Title: Npc1 – NPC intracellular cholesterol transporter 1, Mus musculus [O35604]

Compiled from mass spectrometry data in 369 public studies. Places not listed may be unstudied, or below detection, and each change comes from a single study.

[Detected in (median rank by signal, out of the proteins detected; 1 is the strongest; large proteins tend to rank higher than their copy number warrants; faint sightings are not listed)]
* macrophages | rank 380 of 5500 (2 studies, 270 to 490)
* mast cells | rank 660 of 6600 (1 study)
* alveolar macrophages | rank 540 of 4000 (1 study)
* preosteoclasts | rank 640 of 5600 (1 study)
* bone marrow-derived macrophages | rank 520 of 3600 (13 studies, middle half 420 to 950)
* monocytic MDSCs | rank 400 of 1900 (1 study)
* bone marrow-derived dendritic cells (Mus musculus with Murine coronavirus) | rank 480 of 2600 (1 study)
* IMG microglial cells | rank 970 of 7700 (2 studies, 870 to 1100)
* nucleus pulposus | rank 720 of 4300 (1 study)
* liver-recruited macrophages | rank 780 of 4600 (1 study)
* bone marrow-derived macrophages (Mus musculus with Mycobacterium avium) | rank 540 of 2100 (1 study)
* Hoxb8-derived macrophages | rank 830 of 5100 (2 studies, 580 to 1100)
* GT1-7 cells | rank 740 of 3700 (1 study)
* pulmonary artery smooth muscle cells | rank 630 of 2200 (1 study)
* astrocytes | rank 1200 of 6800 (2 studies, 450 to 1900)
* gonadal white adipocytes | rank 1300 of 7600 (1 study)
* mini-oocytes | rank 1200 of 6000 (1 study)
* microglia | rank 1300 of 6000 (9 studies, middle half 1200 to 1600)
* splenic red pulp macrophages | rank 1300 of 6400 (1 study)
* paw skin | rank 1400 of 6900 (2 studies, 420 to 2400)
* saliva | rank 930 of 2700 (1 study)
* cultured microglia | rank 1500 of 7000 (1 study)
* reprogrammed hepatocytes | rank 1200 of 3800 (1 study)
* cortical cultures (Mus musculus with Human alphaherpesvirus 1) | rank 1200 of 4100 (1 study)
* spinal cord macrophages | rank 1700 of 8400 (1 study)
* C2C12 myotubes | rank 1400 of 5300 (2 studies, 980 to 1900)
* cortical cultures | rank 1300 of 4200 (1 study)
* full-grown oocytes | rank 1300 of 3800 (2 studies, 920 to 1600)
* late 2-cell embryo | rank 1500 of 5200 (2 studies, 1100 to 1900)
* intestine | rank 1800 of 7600 (3 studies, 1700 to 3500)
* primary hepatocytes | rank 1500 of 4900 (2 studies, 1000 to 1900)
* fibroblasts | rank 1900 of 7900 (1 study)
* hepatocytes | rank 1600 of 5300 (4 studies, 730 to 2700)
* Neuro-2a cells | rank 1900 of 7200 (2 studies, 1600 to 2200)
* lymph node fibroblastic reticular cells | rank 1200 of 2800 (1 study)
* MII oocytes | rank 1700 of 5200 (2 studies, 1400 to 2000)
* osteoclasts | rank 1400 of 3400 (1 study)
* podocytes | rank 2000 of 7400 (1 study)
* lung tumor | rank 1700 of 5500 (1 study)
* late 1-cell embryo | rank 1700 of 5200 (2 studies, 1200 to 2200)
* dorsal root ganglion | rank 2100 of 7900 (3 studies, 1000 to 2900)
* sciatic nerve | rank 2000 of 7000 (3 studies, 1700 to 3200)
* bone marrow-derived dendritic cells | rank 1300 of 2900 (2 studies, 550 to 2000)
* hippocampal neurons | rank 2100 of 7300 (2 studies, 1900 to 2300)
* 3T3-L1 adipocytes | rank 1300 of 3000 (1 study)
* C2C12 cells | rank 1900 of 6100 (2 studies, 1600 to 2300)
* 1-cell embryo | rank 1200 of 2500 (1 study)
* epididymal white adipose tissue | rank 2100 of 6700 (2 studies, 720 to 3400)
* immortalized bone marrow-derived macrophages | rank 1700 of 4400 (5 studies, 1500 to 3200)
* bone marrow inflammatory monocytes | rank 2100 of 6700 (1 study)
* 4-cell embryo | rank 1600 of 3600 (2 studies, 1200 to 2000)
* hepatoma cells | rank 2500 of 8600 (1 study)
* back skin dermis | rank 1200 of 1900 (1 study)
* J774A.1 cells | rank 2100 of 5900 (1 study)
* primary myoblasts | rank 1900 of 5000 (2 studies, 1700 to 2100)
* peritoneal mast cells | rank 1900 of 4700 (1 study)
* small intestine epithelium | rank 2000 of 4900 (1 study)
* fetal liver HSPCs | rank 1700 of 3800 (1 study)
* calvaria | rank 1900 of 4600 (1 study)
* brain endothelial cells | rank 2300 of 6400 (2 studies, 2000 to 2600)
* natural killer cells | rank 2000 of 4600 (2 studies, 1600 to 2300)
* femur | rank 2300 of 6200 (1 study)
* ear dermis | rank 1300 of 2000 (1 study)
* Hepa 1-6 cells | rank 2300 of 6100 (2 studies, 2100 to 2500)
* cortical neurons | rank 2300 of 6000 (5 studies, 1700 to 3700)
* γδT17 cells | rank 2300 of 6100 (1 study)
* 2-cell embryo | rank 1400 of 2200 (1 study)
* N9 microglia | rank 2400 of 6300 (1 study)
* forebrain | rank 2600 of 7600 (1 study)
* cortex | rank 2500 of 6700 (1 study)
* embryo | rank 2300 of 5400 (2 studies, 1300 to 3200)
* Th2 cells | rank 2600 of 7200 (2 studies, 2100 to 3100)
* BV-2 cells | rank 2400 of 6000 (3 studies, 1200 to 2400)
* blastocyst | rank 2200 of 5100 (2 studies, 1900 to 2500)
* muscle stem cells | rank 2600 of 6900 (1 study)
* heart infarct border zone | rank 1700 of 2900 (1 study)
* RAW264.7 cells | rank 2300 of 5100 (4 studies, 1200 to 3000)
* Hoxb8-derived neutrophils | rank 2000 of 3900 (1 study)
* synovial fluid cells | rank 1800 of 3100 (1 study)
* liver | rank 2400 of 5400 (61 studies, middle half 2000 to 2700)
* lung | rank 2600 of 6300 (13 studies, middle half 2200 to 2800)
* forearm bone | rank 2600 of 6400 (1 study)
* liver sinusoidal endothelial cells | rank 2700 of 6500 (1 study)
* tenocytes | rank 2600 of 6200 (1 study)
* morula | rank 2200 of 4300 (2 studies, 2100 to 2300)
* embryonic fibroblasts | rank 2700 of 6600 (16 studies, middle half 2200 to 3600)
* T cells | rank 2900 of 7400 (1 study)
* cancer-associated fibroblasts | rank 2500 of 5500 (1 study)
* small intestine | rank 2800 of 6900 (1 study)
* thoracic aorta | rank 3100 of 7900 (1 study)
* skin fibroblasts | rank 2500 of 5400 (1 study)
* cerebrospinal fluid | rank 1800 of 2800 (1 study)
* NIH-3T3 cells | rank 2400 of 4900 (3 studies, 1500 to 2900)
* pelvis | rank 2800 of 6100 (1 study)
* subcutaneous white adipose tissue | rank 3000 of 6900 (2 studies, 2800 to 3100)
* peritoneal exudate cells | rank 2500 of 4700 (1 study)
* spinal cord stem cell cultures | rank 2600 of 4900 (1 study)
* brown adipose tissue | rank 2800 of 6000 (5 studies, 2000 to 4800)
* cytotoxic T cells | rank 2900 of 6400 (4 studies, 2500 to 3200)
* blood myeloid cells | rank 2900 of 6000 (1 study)
* lung neutrophils | rank 2300 of 4000 (2 studies, 1900 to 2800)
* marginal zone B cells | rank 2600 of 4900 (1 study)
* splenic marginal zone B cells | rank 2600 of 4900 (1 study)
* lineage-negative bone marrow cells | rank 2400 of 4000 (1 study)
* B16 cells | rank 2800 of 5600 (1 study)
* cortical astrocytes | rank 3000 of 6500 (1 study)
* alveolar type 2 cells | rank 2300 of 3700 (1 study)
* heart | rank 2700 of 4900 (9 studies, middle half 2300 to 3500)
* peritoneal macrophages | rank 3100 of 6800 (1 study)
* pericytes | rank 2700 of 5000 (1 study)
* CD8+ T cells | rank 3200 of 6900 (6 studies, 2500 to 4900)
* lung fibroblasts | rank 3300 of 7100 (1 study)
* spermatogonia | rank 3000 of 5900 (2 studies, 1700 to 4200)
* skeletal muscle | rank 2900 of 5600 (4 studies, 2100 to 3800)
* retina | rank 3100 of 6100 (5 studies, 2500 to 3700)
* cultured hippocampal neurons | rank 2600 of 4400 (1 study)
* CD4+ T cells | rank 3300 of 7100 (5 studies, 2300 to 4500)
* pancreatic cancer cells | rank 3300 of 7100 (1 study)
* CGR8 cells | rank 3100 of 6000 (1 study)
* hippocampus | rank 3200 of 6500 (11 studies, middle half 3000 to 3800)
* Th17 cells | rank 3100 of 6000 (1 study)
* BMA3.1A7 cells | rank 3000 of 5500 (1 study)
* right ventricle | rank 2800 of 4900 (1 study)
* stomach | rank 3700 of 8000 (2 studies, 3200 to 4200)
* bone marrow | rank 3600 of 7600 (2 studies, 3000 to 4200)
* oocytes | rank 2900 of 4700 (2 studies, 2100 to 3700)
* striatum | rank 3600 of 7200 (4 studies, 3400 to 3800)
* cardiomyocytes | rank 3200 of 5800 (2 studies, 2800 to 3600)
* spleen | rank 3700 of 7500 (9 studies, middle half 2000 to 3900)
* pancreatic islets | rank 4000 of 8400 (3 studies, 1300 to 4300)
* pluripotent stem cells | rank 3600 of 7000 (1 study)
* heart left ventricle | rank 3100 of 5100 (2 studies, 2800 to 3400)
* embryonic stem cells | rank 2900 of 4500 (4 studies, 2200 to 3400)
* intestinal epithelial cells | rank 3700 of 7300 (1 study)
* left atrium | rank 3300 of 5500 (1 study)
* ovary | rank 3700 of 6900 (2 studies)
* colon epithelium (Mus musculus with Citrobacter rodentium) | rank 3600 of 6300 (1 study)
* NSC-34 cells | rank 3600 of 6300 (1 study)
* brain | rank 3800 of 6900 (13 studies, middle half 3400 to 4000)
* soleus muscle | rank 3200 of 4800 (1 study)
* mIMCD3 cells | rank 3400 of 5400 (1 study)
* neural stem cells | rank 3700 of 6500 (2 studies, 1800 to 5600)
* cerebellum | rank 3700 of 6400 (2 studies, 3000 to 4400)
* left ventricle | rank 3300 of 5200 (2 studies, 2900 to 3800)
* corpus callosum | rank 3300 of 5100 (2 studies, 3000 to 3600)
* immortalized macrophages | rank 3300 of 4900 (1 study)
* colon epithelial cells | rank 3900 of 6800 (3 studies, 2900 to 4600)
* neural retina | rank 3800 of 6200 (2 studies, 2800 to 4700)
* thymus | rank 4300 of 7900 (2 studies, 4200 to 4400)
* MIN6 cells | rank 4500 of 8300 (1 study)
* cerebral cortex | rank 4100 of 6800 (5 studies, 3600 to 5300)
* spinal cord neural stem cells | rank 3700 of 5400 (1 study)
* MutuDC cells | rank 4100 of 6400 (1 study)
* right atrium | rank 3800 of 5500 (1 study)
* gastruloids | rank 3800 of 5500 (1 study)
* testis | rank 4800 of 8400 (3 studies, 4800 to 4900)
* B16-F10 cells | rank 4500 of 7400 (1 study)
* visceral adipose tissue | rank 4900 of 8700 (1 study)
* thalamus | rank 5000 of 8800 (1 study)
* neuroblastoma tumor | rank 4800 of 8200 (2 studies, 3800 to 5800)
* cardiac outflow tract | rank 4200 of 6200 (1 study)
* lymph node T cells | rank 4500 of 7000 (1 study)
* hypothalamus | rank 4600 of 7100 (3 studies, 3400 to 4900)
* adipose tissue | rank 4400 of 6500 (1 study)
* colon | rank 5100 of 8800 (3 studies, 4800 to 5500)
* prefrontal cortex | rank 4400 of 6400 (1 study)
* pancreas | rank 4700 of 7400 (2 studies, 4600 to 4900)
* kidney | rank 4900 of 7800 (4 studies, 4700 to 5000)
* ML-1 cells | rank 4700 of 7100 (1 study)
* anterior presomitic mesoderm | rank 4800 of 7500 (1 study)
* posterior presomitic mesoderm | rank 4800 of 7400 (1 study)
* spermatocytes | rank 4800 of 7000 (1 study)
* somites | rank 4900 of 7500 (1 study)
* subcutaneous adipose tissue | rank 5400 of 8700 (1 study)
* primary neurons | rank 5700 of 9200 (1 study)
* mammary xenograft tumor (Homo sapiens with Mus musculus) | rank 5600 of 8300 (1 study)
* kidney glomerulus | rank 6100 of 8800 (1 study)
* glomeruli | rank 6600 of 9700 (1 study)

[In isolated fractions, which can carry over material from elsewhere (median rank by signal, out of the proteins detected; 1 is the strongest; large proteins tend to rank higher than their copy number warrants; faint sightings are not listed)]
* testis, extracellular vesicles | rank 57 of 500 (1 study)
* bone marrow-derived macrophages, phagosomes | rank 170 of 2100 (1 study)
* B16-F1 cells, extracellular vesicles | rank 140 of 1500 (1 study)
* B16-F1R2 cells, extracellular vesicles | rank 210 of 1500 (1 study)
* B16-F10 cells, extracellular vesicles | rank 210 of 1400 (2 studies, 190 to 230)
* bone marrow, membranes | rank 540 of 8500 (1 study)
* bone marrow-derived dendritic cells, phagosomes | rank 300 of 2300 (1 study)
* GT1-7 cells, light organelle pellet | rank 410 of 3500 (1 study)
* Melan-A cells, extracellular vesicles | rank 210 of 830 (1 study)
* RAW264.7 cells, phagosomes | rank 470 of 2800 (1 study)
* spleen, integral membranes | rank 530 of 2200 (1 study)
* cortical neurons, membranes | rank 540 of 1900 (1 study)
* lung, integral membranes | rank 580 of 2200 (1 study)
* lung, extracellular vesicles | rank 650 of 2600 (1 study)
* heart, membranes | rank 740 of 2700 (1 study)
* GT1-7 cells, mitochondria | rank 860 of 3400 (1 study)
* small intestinal epithelial cells, membranes | rank 1200 of 6400 (1 study)
* E0771 LM2 cells, plasma membrane | rank 990 of 3300 (1 study)
* liver, cytoplasm | rank 1600 of 6600 (1 study)
* mesothelial cells, membranes | rank 1500 of 6000 (1 study)
* brain endothelial cells, extracellular vesicles | rank 1400 of 4900 (1 study)
* gonadal white adipocytes, culture medium | rank 1700 of 6900 (1 study)

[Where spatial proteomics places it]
* lysosome | E14TG2a cells

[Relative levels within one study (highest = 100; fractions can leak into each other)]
* cultured microglia 100, microglia 51, BV-2 cells 43
* liver 100, brain 55, kidney 35
* paw skin 100, dorsal root ganglion 43, dorsal spinal cord 30, sciatic nerve 19
* fractions of 4T1 cells: motile vesicles 100, blebbisomes 47, 2800 g pellet 31, small extracellular vesicles 19, down to large extracellular vesicles 14

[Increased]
* Lactobacillus reuteri lysate vs untreated, day 8 of differentiation, in 3T3-L1 adipocytes differentiated in culture: 2.1-fold (n=4)
* Myc knockout vs control, in splenic follicular B cells from mice, sorted and activated in culture with anti-IgM and IL-4 for 24 h: 1.8-fold (n=3)
* Compound 27 Elovl1 inhibitor (5 days) vs vehicle, in cytoplasmic fraction of bone marrow cells from INR leukemic mice co-cultured with bone marrow endothelial cells: 2.1-fold (n=3)
* Compound 27 Elovl1 inhibitor (7 days) vs vehicle, in membrane fraction of bone marrow cells from INR leukemic mice co-cultured with bone marrow endothelial cells: 1.9-fold (n=3)
* high-fat diet vs normal chow diet, in interscapular brown adipose tissue of mice: 1.4-fold (n=4)
* sorafenib vs DMSO, in C2C12 mouse myotubes: 1.8-fold (n=3)
* pexidartinib (PLX3397) microglia depletion vs untreated control, in cerebrospinal fluid of 3-month-old C57BL/6J mice: 3.4-fold (n=9)
* lysolecithin lesion at 7 dpi vs no injection, in corpus callosum of mice: 1.9-fold (n=4)
* lysolecithin lesion at 14 dpi vs no injection, in corpus callosum of mice: 1.7-fold (n=5)
* ZNG1 mutant vs wild type, both with Beng50, in cultured mouse cells with mutant ZNG1 vs cultured mouse cells with wild-type ZNG1: 1.8-fold (n=4)
* CYLD-deficient vs wild-type, day 3 of reprogramming, in mouse embryonic fibroblasts and early iPSC colonies during reprogramming with Yamanaka factors: 1.8-fold (n=3)
* 2i + LIF medium vs serum + LIF medium, in 46C mouse embryonic stem cells: 1.7-fold (n=2)
* 8 weeks high-fat diet vs 8 weeks regular chow, in epididymal visceral white adipose tissue of mice: 5-fold (n=5)
* 4 weeks high-fat diet then 4 weeks chow vs 8 weeks regular chow, in epididymal visceral white adipose tissue of mice: 6.4-fold (n=5)
* 48 h vs 0 h, in mouse embryonic stem cell-derived gastruloids: 2-fold (n=3)
* 72 h vs 0 h, in mouse embryonic stem cell-derived gastruloids: 1.7-fold (n=3)
* 96 h vs 0 h, in mouse embryonic stem cell-derived gastruloids: 1.8-fold (n=3)
* Nrf2 knockout vs wild type, in hippocampus of mice: 1.7-fold (n=6)
* Coxiella burnetii infection vs uninfected, in extracellular vesicles from J774 mouse macrophage cultures: 2.6-fold
* liver-specific Uox knockout vs control, in kidney of mice with hepatocyte-specific Uox deletion and control mice: 1.5-fold (n=6)
* high-fat diet with ethanol in drinking water vs untreated, in peptidisc membrane protein library from liver of mice: 3-fold (n=3)
* liver-specific Lonp1 knockout vs wild type, in liver of mice: 2.3-fold (n=3)
* 450 mOsm/l medium vs 350 mOsm/l control, both at 37 °C, in quiescent primary lung fibroblasts from mice, grown to confluence in culture: 2.1-fold (n=2)
* MARCH1 overexpression vs control vector, in cell-surface proteins captured from mouse M1 myeloid leukemia cells: quantified only in MARCH1 (n=5)
* day 21 vs day 7 of osteogenic differentiation, in matrix vesicles isolated from extracellular matrix of MC3T3-E1 mouse osteoblast cultures: 2-fold (n=3)
* osmotic stress (sucrose 450 mosm/L, 24 h) vs control medium, both Bpgm knockdown, in mouse embryonic fibroblast (MEF) cells: 1.9-fold (n=5)
* Cln3Δex7/8 homozygous vs control, at 3 months of age, in acutely isolated (CD11b MACS) microglia from mice: 2.1-fold (n=5)
* Cln3Δex7/8 homozygous vs control, at 12 months of age, in acutely isolated (CD11b MACS) microglia from mice: 2.2-fold (n=4)
* valinomycin vs vehicle, in mouse NIH-3T3 fibroblasts: 2.2-fold (n=3)
* postnatal day 15 vs day 10, in oocytes isolated from mouse ovaries: 2.7-fold (n=6)
* beta-cell Vps41 knockout vs floxed control, in pancreatic islets of female mice: 2-fold (n=3)
* ERK inhibitor (24 h) vs DMSO, in primary myoblasts isolated from mouse gastrocnemius muscle and expanded in culture: 1.6-fold (n=3)

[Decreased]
* LPS + IL-4 stimulation vs naive, in primary B cells from mouse lymph nodes, activated in culture: 3.3-fold (n=3)
* activated vs naive, in primary B cells from mouse lymph nodes: 2.3-fold (n=3)
* LPS and IL-4 (24 h) vs naive, in CD19+ B cells sorted from lymph nodes of adult C57BL/6 mice: 2.6-fold (n=3)
* anti-CD40 (40 h) vs naive, in B cells purified from lymph nodes of adult C57BL/6 mice: 2-fold (n=3)
* anti-CD40 + IL-4 (40 h) vs naive, in B cells purified from lymph nodes of adult C57BL/6 mice: 2.8-fold (n=3)
* anti-IgM (40 h) vs naive, in B cells purified from lymph nodes of adult C57BL/6 mice: 3.1-fold (n=3)
* anti-IgM + anti-CD40 (40 h) vs naive, in B cells purified from lymph nodes of adult C57BL/6 mice: 3.7-fold (n=3); this study has 2 more such comparisons
* Emc3 knockout vs floxed control, in brown adipose tissue of mice: 1.5-fold (n=3)
* CD3/CD28 stimulation for 48 h vs not stimulated, Foxk1 knockout, in CD8+ T cells from wild-type mice: 2.1-fold (n=4)
* day 3 vs day 0 of reprogramming, CYLD-deficient, in mouse embryonic fibroblasts and early iPSC colonies during reprogramming with Yamanaka factors: 2-fold (n=3)
* 48 h of epiblast-like cell induction vs untreated, in mouse embryonic stem cells (E14TG2a) differentiated towards epiblast-like cells: 2.7-fold (n=4)
* CHIR99021 only (PD0325901 withdrawn) for 1 day vs 2iL, in mouse E14Tg2a embryonic stem cells: quantified only in 2iL control (n=3)
* CHIR99021 only (PD0325901 withdrawn) for 3 days vs 2iL, in mouse E14Tg2a embryonic stem cells: quantified only in 2iL control (n=3)
* LPS (6 h) vs untreated, in MARCKS knockout cells, in immortalized mouse macrophages with CRISPR MARCKS knockout: 1.9-fold (n=3)
* differentiated enterocyte-like state (Wnt inhibition with IWP-2) vs crypt-like state (Wnt stimulation with CHIR99021), in mini-gut organoids grown from mouse Lgr5+ intestinal stem cells in Matrigel: 2.1-fold (n=3)
* differentiated (Wnt inhibition, IWP-2) vs crypt-like (Wnt stimulation, CHIR99021), in mini-gut organoids grown in Matrigel from mouse Lgr5+ intestinal stem cells: 2-fold (n=3)
* 4 weeks vs 1 week of age, in kidney of C57BL/6J mice: 1.6-fold (n=10)
* DEN-induced tumor vs saline-treated liver, in mitochondria isolated from liver of adult C3H/HeJ mice: 1.8-fold (n=8)
* 4F mini-oocytes (day 21) vs in vivo fully grown oocytes, in oocyte-like cells (mini-oocytes) induced in culture from mouse embryonic stem cells vs fully grown oocytes collected from ovaries of mice: 1.5-fold (n=3)
* Mettl9 knockout vs wild type, in neural stem cells differentiated in culture from mouse E14 embryonic stem cells: 1.8-fold (n=3)
* postnatal day 5 vs day 2, in oocytes isolated from mouse ovaries: 1.5-fold (n=6)
* round spermatids vs late diplotene spermatocytes, in sorted male germ cells from mouse testis: 2-fold (n=3)
* 14-week-old vs 4-week-old females, in sciatic nerve of C57BL/6J mice: 1.6-fold (n=3)

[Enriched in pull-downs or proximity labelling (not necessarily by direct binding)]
* LysoTag lysosome IP vs mock IP, wild-type VPS35, in anti-HA pull-downs from immortalized mouse embryonic fibroblasts: 42-fold (n=6)
* LysoTag lysosome IP vs mock IP, VPS35 D620N, in anti-HA pull-downs from immortalized mouse embryonic fibroblasts: 52-fold (n=6)
* LysoTag lysosome IP vs mock IP, in anti-HA pull-downs from homozygous VPS35 D620N knock-in mouse embryonic fibroblasts: 21-fold (n=6)
* TMEM192-3xHA Lyso-IP vs TMEM192-2xFlag control IP, in lysosomal immunoprecipitates from doxycycline-inducible Cas9 mouse embryonic fibroblasts expressing TMEM192 tags: 3.6-fold (n=4)
* HRP-coated E. coli phagosome labeling vs unlabeled E. coli control, in phagosome lumen proximity-labeling pull-downs from immortalized mouse bone marrow-derived macrophages: quantified only in HRP E. coli (n=3)
* hydroxylamine-treated vs no-hydroxylamine control, untreated cells, in acyl-biotin exchange pull-downs from immortalized mouse bone marrow-derived macrophages: 7.1-fold (n=3)
* hydroxylamine-treated vs no-hydroxylamine control, LPS-stimulated cells, in acyl-biotin exchange pull-downs from immortalized mouse bone marrow-derived macrophages: 7-fold (n=3)
* LysoTag (L+) lysosome IP vs control (L-) IP, in lysosome immunoprecipitates from liver of adult mice: 110-fold (n=3)
* TMEM192-3xHA anti-HA LysoIP vs untagged background, cells without human APOE, in anti-HA lysosome immunoprecipitates from mouse Neuro-2a neuroblastoma cells: 34-fold (n=3)
* TMEM192-3xHA anti-HA LysoIP vs untagged background, cells expressing human APOE3, in anti-HA lysosome immunoprecipitates from mouse Neuro-2a neuroblastoma cells: 50-fold (n=3)
* TMEM192-3xHA anti-HA LysoIP vs untagged background, cells expressing human APOE4, in anti-HA lysosome immunoprecipitates from mouse Neuro-2a neuroblastoma cells: 49-fold (n=3)

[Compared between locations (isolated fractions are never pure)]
* MoVes vs small EVs, in extracellular vesicles from mouse 4T1 breast cancer cells: 5.7-fold higher (n=3)
* MoVes vs large EVs, in extracellular vesicles from mouse 4T1 breast cancer cells: 6.1-fold higher (n=3)
* brain capillary fraction vs whole brain lysate, in Mus musculus: 2.2-fold higher (n=4)
* isolated brain endothelial cells vs full brain tissue, in Mus musculus: quantified only in Brain endothelial cells (n=4)
* RFP-positive vs reporter-negative cells, in FACS-sorted cells from mouse embryonic stem cell-derived gastruloids: 3.2-fold higher (n=3)
* kidney vs brain, in Mus musculus: 1.6-fold lower (n=2)
* left atrium vs left ventricle, in heart tissue of mice: 2.1-fold higher (n=3)
* liver vs brain, in Mus musculus: 1.8-fold higher (n=2)
* sorted mast cells vs total peritoneal exudate cells, in Mus musculus: 2.1-fold higher (n=6)
* pDC vs cDC1, in Mus musculus: 6.9-fold higher (n=4)
* pDC vs cDC2, in Mus musculus: 1.8-fold higher (n=4)
* TIS vs parental cell lysate, in Mus musculus T-cell blasts: 14-fold higher (n=3)
* exosomes vs parental cell lysate, in Mus musculus T-cell blasts: 4.4-fold higher (n=3)
* TIS vs parental cell lysate, in Mus musculus T-cell blasts: 4.6-fold higher (n=3)
* exosomes vs parental cell lysate, in Mus musculus T-cell blasts: 9.4-fold higher (n=3)